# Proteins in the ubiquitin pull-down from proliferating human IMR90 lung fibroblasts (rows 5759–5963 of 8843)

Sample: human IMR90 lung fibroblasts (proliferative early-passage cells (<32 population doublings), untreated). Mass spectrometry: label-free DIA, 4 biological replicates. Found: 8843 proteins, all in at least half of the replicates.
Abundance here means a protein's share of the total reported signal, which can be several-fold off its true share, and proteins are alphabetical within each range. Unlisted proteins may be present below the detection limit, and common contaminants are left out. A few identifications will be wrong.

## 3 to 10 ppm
ABT1 (Activator of basal transcription 1); ACBD5 (Acyl-CoA-binding domain-containing protein 5); ADAMTS2 (A disintegrin and metalloproteinase with thrombospondin motifs 2); ADO (2-aminoethanethiol dioxygenase); ALG12 (Dol-P-Man:Man(7)GlcNAc(2)-PP-Dol alpha-1,6-mannosyltransferase); ANKRD40 (Ankyrin repeat domain-containing protein 40); ANKRD44 (Serine/threonine-protein phosphatase 6 regulatory ankyrin repeat subunit B); AP5S1 (AP-5 complex subunit sigma-1).
ARHGAP5 (Rho GTPase-activating protein 5); ATG2B (Autophagy-related protein 2 homolog B); B4GALT5 (Beta-1,4-galactosyltransferase 5); BCAR3 (Breast cancer anti-estrogen resistance protein 3); BEX3 (Protein BEX3); BLOC1S2 (Biogenesis of lysosome-related organelles complex 1 subunit 2); BMP1 (Bone morphogenetic protein 1); BRD9 (Bromodomain-containing protein 9).
BRI3 (Membrane protein BRI3); CBLB (E3 ubiquitin-protein ligase CBL-B); CCDC71L (Coiled-coil domain-containing protein 71L); CCDC90B (Coiled-coil domain-containing protein 90B, mitochondrial); CCNH (Cyclin-H); CCPG1 (Cell cycle progression protein 1); CDC42EP2 (Cdc42 effector protein 2); CDH13 (Cadherin-13).
CDKN2AIPNL (CDKN2AIP N-terminal-like protein); CEP135 (Centrosomal protein of 135 kDa); CHAF1A (Chromatin assembly factor 1 subunit A); CHPF (Chondroitin sulfate synthase 2); CIAO2A (Cytosolic iron-sulfur assembly component 2A); CLDND1 (Claudin domain-containing protein 1); COX14 (Cytochrome c oxidase assembly protein COX14); CRLF3 (Cytokine receptor-like factor 3).
CROT (Peroxisomal carnitine O-octanoyltransferase); CSNK1G1 (Casein kinase I isoform gamma-1); CTU2 (Cytoplasmic tRNA 2-thiolation protein 2); CUEDC2 (CUE domain-containing protein 2); CYBA (Cytochrome b-245 light chain); CYP2U1 (Cytochrome P450 2U1); D2HGDH (D-2-hydroxyglutarate dehydrogenase, mitochondrial); DCAF1 (DDB1- and CUL4-associated factor 1).
DDX28 (Probable ATP-dependent RNA helicase DDX28); DGUOK (Deoxyguanosine kinase, mitochondrial); DHDDS (Dehydrodolichyl diphosphate synthase complex subunit DHDDS); DMAC2L (ATP synthase subunit s, mitochondrial); DNAJC15 (DnaJ homolog subfamily C member 15); DOK1 (Docking protein 1); DPCD (Protein DPCD); EHMT1 (Histone-lysine N-methyltransferase EHMT1).
ENSA (Alpha-endosulfine); ENTPD6 (Ectonucleoside triphosphate diphosphohydrolase 6); EXD2 (Exonuclease 3'-5' domain-containing protein 2); EZH2 (Histone-lysine N-methyltransferase EZH2); FAM111B (Serine protease FAM111B); FDX1 (Adrenodoxin, mitochondrial); FER (Tyrosine-protein kinase Fer); FOXJ3 (Forkhead box protein J3).
FSD1 (Fibronectin type III and SPRY domain-containing protein 1); FZD6 (Frizzled-6); GET1 (Guided entry of tail-anchored proteins factor 1); GFM2 (Ribosome-releasing factor 2, mitochondrial); GINS1 (DNA replication complex GINS protein PSF1); GMPR (GMP reductase 1); GOLGA1 (Golgin subfamily A member 1); GPALPP1 (GPALPP motifs-containing protein 1).
GPC6 (Glypican-6); GPCPD1 (Glycerophosphocholine phosphodiesterase GPCPD1); HACD1 (Very-long-chain (3R)-3-hydroxyacyl-CoA dehydratase 1); HEATR5B (HEAT repeat-containing protein 5B); HECA (Headcase protein homolog); HEG1 (Protein HEG homolog 1); HEXIM1 (Protein HEXIM1); HMGN4 (High mobility group nucleosome-binding domain-containing protein 4).
IFIT1 (Antiviral innate immune response effector IFIT1); IFRD2 (Interferon-related developmental regulator 2); IFT81 (Intraflagellar transport protein 81 homolog); IGFBP7 (Insulin-like growth factor-binding protein 7); INPP4A (Inositol polyphosphate-4-phosphatase type I A); KCTD21 (BTB/POZ domain-containing protein KCTD21); KIF14 (Kinesin-like protein KIF14); KLC4 (Kinesin light chain 4).
KLHDC2 (Kelch domain-containing protein 2); KLHL7 (Kelch-like protein 7); LARP1B (La ribonucleoprotein 1B); LRP12 (Low-density lipoprotein receptor-related protein 12); LRRC8E (Volume-regulated anion channel subunit LRRC8E); LZTFL1 (Leucine zipper transcription factor-like protein 1); LZTR1 (Leucine-zipper-like transcriptional regulator 1); MAGED4 (Melanoma-associated antigen D4).
MAN1A1 (Mannosyl-oligosaccharide 1,2-alpha-mannosidase IA); MAP3K2 (Mitogen-activated protein kinase kinase kinase 2); MAST2 (Microtubule-associated serine/threonine-protein kinase 2); MAX (Protein max); MBD2 (Methyl-CpG-binding domain protein 2); MCOLN1 (Mucolipin-1); MED14 (Mediator of RNA polymerase II transcription subunit 14); MED18 (Mediator of RNA polymerase II transcription subunit 18).
MGA (MAX gene-associated protein); MIA2 (Melanoma inhibitory activity protein 2); MITD1 (MIT domain-containing protein 1); MLPH (Melanophilin); MMS22L (Protein MMS22-like); MRPL32 (Large ribosomal subunit protein bL32m); MRPS18C (Small ribosomal subunit protein bS18m); MTMR1 (Phosphatidylinositol-3-phosphate phosphatase MTMR1).
MTRR (Methionine synthase reductase); MYPN (Myopalladin); NAAA (N-acylethanolamine-hydrolyzing acid amidase); NCK2 (Cytoplasmic protein NCK2); NDRG4 (Protein NDRG4); NEGR1 (Neuronal growth regulator 1); NEMP1 (Nuclear envelope integral membrane protein 1); NFX1 (Transcriptional repressor NF-X1).
NGRN (Neugrin); NOL8 (Nucleolar protein 8); NSD3 (Histone-lysine N-methyltransferase NSD3); OARD1 (ADP-ribose glycohydrolase OARD1); PAAT (ATPase PAAT); PANK3 (Pantothenate kinase 3); PARP9 (Protein mono-ADP-ribosyltransferase PARP9); PCGF2 (Polycomb group RING finger protein 2).
PFKFB4 (6-phosphofructo-2-kinase/fructose-2,6-bisphosphatase 4); PHC3 (Polyhomeotic-like protein 3); PHKA2 (Phosphorylase b kinase regulatory subunit alpha, liver isoform); PHKG2 (Phosphorylase b kinase gamma catalytic chain, liver/testis isoform); PHRF1 (PHD and RING finger domain-containing protein 1); PHYHD1 (Phytanoyl-CoA dioxygenase domain-containing protein 1); PIBF1 (Progesterone-induced-blocking factor 1); PIK3R1 (Phosphatidylinositol 3-kinase regulatory subunit alpha).
PJA2 (E3 ubiquitin-protein ligase Praja-2); PLCB1 (1-phosphatidylinositol 4,5-bisphosphate phosphodiesterase beta-1); POLG (DNA polymerase subunit gamma-1); POLR2D (DNA-directed RNA polymerase II subunit RPB4); POLR3F (DNA-directed RNA polymerase III subunit RPC6); POMT1 (Protein O-mannosyl-transferase 1); PPP1R21 (Protein phosphatase 1 regulatory subunit 21); PRKAR2B (cAMP-dependent protein kinase type II-beta regulatory subunit).
PRMT3 (Protein arginine N-methyltransferase 3); PTGR2 (Prostaglandin reductase 2); PTPRG (Receptor-type tyrosine-protein phosphatase gamma); PTPRM (Receptor-type tyrosine-protein phosphatase mu); PTX3 (Pentraxin-related protein PTX3); R3HCC1 (R3H and coiled-coil domain-containing protein 1); RAB5IF (GEL complex subunit OPTI); RAC3 (Rac family small GTPase 3).
RAP2A (Ras-related protein Rap-2a); RC3H1 (Roquin-1); REST (RE1-silencing transcription factor); RNF170 (E3 ubiquitin-protein ligase RNF170); RPUSD2 (Pseudouridylate synthase RPUSD2); RUSC2 (AP-4 complex accessory subunit RUSC2); S1PR1 (Sphingosine 1-phosphate receptor 1); SAMD1 (Sterile alpha motif domain-containing protein 1).
SDSL (Serine dehydratase-like); SEPTIN6 (Septin-6); SETX (Probable helicase senataxin); SFT2D3 (Vesicle transport protein SFT2C); SGF29 (SAGA-associated factor 29); SHKBP1 (SH3KBP1-binding protein 1); SIDT2 (SID1 transmembrane family member 2); SIRT6 (NAD-dependent protein deacylase sirtuin-6).
SLC26A2 (Sulfate transporter); SLC35C1 (GDP-fucose transporter 1); SLC36A1 (Proton-coupled amino acid transporter 1); SLC37A3 (Sugar phosphate exchanger 3); SLC39A13 (Zinc transporter ZIP13); SNX24 (Sorting nexin-24); SPG7 (Mitochondrial inner membrane m-AAA protease component paraplegin); SPIRE1 (Protein spire homolog 1).
SRCAP (Helicase SRCAP); ST3GAL2 (CMP-N-acetylneuraminate-beta-galactosamide-alpha-2,3-sialyltransferase 2); STIM2 (Stromal interaction molecule 2); TBC1D8B (TBC1 domain family member 8B); TGFBR2 (TGF-beta receptor type-2); THAP11 (THAP domain-containing protein 11); TIMM9 (Mitochondrial import inner membrane translocase subunit Tim9); TMED8 (Protein TMED8).
TMEM231 (Transmembrane protein 231); TMUB1 (Transmembrane and ubiquitin-like domain-containing protein 1); TNRC6B (Trinucleotide repeat-containing gene 6B protein); TOX (Thymocyte selection-associated high mobility group box protein TOX); TP53I11 (Tumor protein p53-inducible protein 11); TRAF3IP1 (TRAF3-interacting protein 1); TRAPPC2/TRAPPC2B (Trafficking protein particle complex subunit 2); TRPT1 (tRNA 2'-phosphotransferase 1).
TTC17 (Tetratricopeptide repeat protein 17); TTC7B (Tetratricopeptide repeat protein 7B); TTK (Dual specificity protein kinase TTK); U3KQP1 (Asparagine synthetase domain-containing protein 1); UPF3B (Regulator of nonsense transcripts 3B); USP25 (Ubiquitin carboxyl-terminal hydrolase 25); USP37 (Ubiquitin carboxyl-terminal hydrolase 37); UTP11 (Probable U3 small nucleolar RNA-associated protein 11).
UXT (Protein UXT); WAPL (Wings apart-like protein homolog); WASF1 (Actin-binding protein WASF1); WDR48 (WD repeat-containing protein 48); WSB2 (WD repeat and SOCS box-containing protein 2); WWP2 (NEDD4-like E3 ubiquitin-protein ligase WWP2); YEATS2 (YEATS domain-containing protein 2); YPEL5 (Protein yippee-like 5).
ZDHHC8 (Palmitoyltransferase ZDHHC8); ZKSCAN1 (Zinc finger protein with KRAB and SCAN domains 1); ZMYM3 (Zinc finger MYM-type protein 3); ZNF277 (Zinc finger protein 277); ZNF703 (Zinc finger protein 703).